Slc17a7 – Vesicular glutamate transporter 1, Mus musculus

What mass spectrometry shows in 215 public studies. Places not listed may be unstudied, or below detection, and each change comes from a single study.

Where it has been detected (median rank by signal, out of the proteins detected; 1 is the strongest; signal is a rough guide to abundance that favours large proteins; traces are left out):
- medial prefrontal cortex	#170 of 2400 (1 study)
- hippocampus	#240 of 4100 (47 studies, middle half 170 to 410)
- cortex	#240 of 2500 (5 studies, 69 to 590)
- cone photoreceptors	#170 of 1100 (1 study)
- frontal cortex	#360 of 4200 (3 studies, 80 to 1900)
- striatum	#410 of 4700 (11 studies, middle half 330 to 610)
- hippocampal neurons	#570 of 7300 (2 studies, 360 to 780)
- cerebellum	#390 of 3500 (12 studies, middle half 240 to 690)
- rod photoreceptors	#220 of 1100 (1 study)
- corpus callosum	#510 of 5100 (2 studies, 350 to 670)
- prefrontal cortex	#560 of 5600 (4 studies, 300 to 1400)
- brain	#500 of 4400 (44 studies, middle half 340 to 720)
- cerebral cortex	#520 of 4500 (15 studies, middle half 320 to 630)
- hippocampal graft (Homo sapiens with Mus musculus)	#730 of 7600 (1 study)
- thalamus	#650 of 5200 (2 studies, 380 to 930)
- dentate gyrus	#560 of 3800 (2 studies, 180 to 940)
- retina	#580 of 3800 (14 studies, middle half 400 to 920)
- hippocampal CA pyramidal cell layer	#600 of 3800 (1 study)
- nucleus accumbens	#420 of 1700 (4 studies, 270 to 630)
- cultured hippocampal neurons	#680 of 4400 (1 study)
- neural retina	#880 of 6200 (2 studies, 790 to 960)
- caudate putamen	#430 of 1500 (1 study)
- mixed forebrain culture	#660 of 3300 (1 study)
- midbrain	#920 of 5100 (1 study)
- hypothalamus	#960 of 3900 (7 studies, 630 to 2000)
- motor cortex	#730 of 2100 (1 study)
- circle of Willis	#1100 of 4000 (1 study)
- dentate gyrus granule cell layer	#1100 of 3700 (1 study)
- Purkinje cells	#920 of 2600 (1 study)
- olfactory bulb	#1200 of 3600 (3 studies, 130 to 1200)
- brainstem	#1400 of 5000 (2 studies, 710 to 2000)
- forebrain	#1500 of 4700 (2 studies, 810 to 2200)
- medial forebrain bundle	#920 of 1500 (1 study)
- hippocampal slice culture	#1100 of 1800 (1 study)
- ventral tegmental area	#1500 of 3200 (1 study)
- forebrain excitatory neurons	#1800 of 4700 (1 study)
- cortico-hippocampal neurons	#1800 of 3800 (1 study)
- brain endothelial cells	#2700 of 7200 (1 study)
- microglia	#3000 of 6100 (2 studies, 2400 to 3700)
- cortical neurons	#2900 of 4700 (5 studies, 800 to 5300)
- primary neurons	#4100 of 9200 (1 study)

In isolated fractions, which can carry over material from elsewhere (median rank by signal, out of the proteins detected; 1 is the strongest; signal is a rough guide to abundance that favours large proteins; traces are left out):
- brain, extracellular vesicles	#51 of 1700 (4 studies, 19 to 130)
- striatum, extracellular vesicles	#35 of 790 (1 study)
- retina, membranes	#95 of 4200 (1 study)
- striatum synaptosomes, synaptosomes	#90 of 2500 (1 study)
- hippocampus, synaptosomes	#160 of 4800 (5 studies, 47 to 400)
- hippocampus, cytosol	#220 of 7800 (1 study)
- brain, synaptosomes	#120 of 1800 (1 study)
- hippocampus, synaptic membranes	#150 of 2900 (1 study)
- hippocampus, P2 membrane fraction	#150 of 2900 (1 study)
- brain, synaptic vesicles	#160 of 3100 (1 study)
- forebrain, integral membranes	#140 of 1900 (1 study)
- cerebral cortex, cytosol	#320 of 8200 (1 study)
- cerebellum, synaptic membranes	#200 of 3000 (1 study)
- cerebral cortex, synaptosomes	#310 of 6400 (2 studies, 190 to 440)
- brain, membranes	#250 of 3900 (3 studies, 180 to 430)
- prefrontal cortex, synaptic membranes	#250 of 3100 (1 study)
- frontal cortex, synaptosomes	#250 of 2800 (1 study)
- synaptosomes	#260 of 2300 (2 studies, 250 to 260)
- brain, synaptoneurosomes	#370 of 4300 (1 study)
- striatum, synaptic membranes	#320 of 2700 (2 studies, 220 to 420)
- striatum, synaptosomes	#410 of 4300 (2 studies, 190 to 640)
- cerebral cortex, synaptic membranes	#230 of 1100 (1 study)
- striatum, crude synaptosomes	#230 of 830 (1 study)
- brain, mitochondria	#430 of 2400 (3 studies, 390 to 680)
- hippocampus, autophagic vesicles	#400 of 1800 (1 study)
- cerebellar neurons, axons	#340 of 1100 (1 study)
- hippocampus, FACS-sorted mossy fiber synaptosomes	#510 of 2400 (1 study)
- cerebral cortex, synaptoneurosomes	#980 of 5500 (2 studies, 270 to 1700)
- cortical neuron neurites, neurites	#1000 of 4500 (1 study)
- brain microvessels, microvascular fragments	#2400 of 9100 (1 study)

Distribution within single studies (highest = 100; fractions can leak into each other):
- brain 100, liver 21, kidney 15
- hippocampus 100, cerebral cortex 88, cerebellum 49
- brain 100, liver 10, kidney 8
- brain 100
- dorsal spinal cord 100
- hippocampus 100, frontal cortex 72, striatum 47, olfactory bulb 46, down to tectum 21

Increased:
- 4 weeks vs 1 week of age — brain of C57BL/6J mice — 9.3x (n=9)
- 3 months vs 1 month old, wild type — crude synaptic vesicle fraction from brains of mice — 1.5x (n=3)
- APP NL-G-F knock-in vs wild type, 6 months old — CD11b-positive microglia isolated from cerebrum of mice — 2.3x (n=3)
- APP NL-G-F knock-in vs wild type, 12 months old — CD11b-positive microglia isolated from cerebrum of mice — 2.3x (n=3)

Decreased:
- rd10 retinal degeneration vs wild type, both dark-reared — retina of dark-reared C57BL/6J mice at about postnatal day 37 — 1.6x (n=4)
- rd10 retinal degeneration vs wild type — retinas of young adult C57BL/6J mice raised in the dark until P28 then in cyclic light — 1.7x (n=6)
- Oat knockout vs heterozygous — retina of Oat mutant mouse line — 2.3x (n=4)
- glutamatergic neuron-specific Fbxo7 knockout vs wild type — synaptic membrane fraction from striatum of mice — 2.1x (n=3)

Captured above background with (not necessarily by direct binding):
- astrocyte TurboID endfoot pull-down vs tdTomato control pull-down, both PBS-injected — streptavidin pull-downs of biotinylated proteins from isolated cortical blood vessels of adult mice with astrocyte-specific AAV expression — 2.8x (n=3)
- astrocyte TurboID endfoot pull-down vs tdTomato control pull-down, both LPS-injected — streptavidin pull-downs of biotinylated proteins from isolated cortical blood vessels of adult mice with astrocyte-specific AAV expression — 4x (n=3)
- UV cross-linked vs non-cross-linked, wild type — RNA-bound peptides from brain cells of 12-week-old wild-type and R6/2 Huntington's disease model mice — 3.6x (n=5)

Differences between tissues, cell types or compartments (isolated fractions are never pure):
- isolated brain endothelial cells vs full brain tissue — Mus musculus — 290x lower (n=4)
- cerebellum vs frontal cortex — Mus musculus — 1.8x lower (n=8)
- dentate gyrus granule cells vs CA pyramidal cells — Mus musculus — 1.9x lower (n=2)
- dorsal spinal cord vs dorsal root ganglia — Mus musculus — quantified only in Spinal cord (n=6)
- kidney vs brain — Mus musculus — 6.7x lower (n=2)
- kidney vs brain — Mus musculus — 13x lower (n=2)
- liver vs kidney — Mus musculus — 1.6x higher (n=4)
- liver vs brain — Mus musculus — 4.7x lower (n=2)
- liver vs brain — Mus musculus — 10x lower (n=2)
- outer nuclear layer vs photoreceptor segments, in control mice — Mus musculus — 9.1x higher (n=6)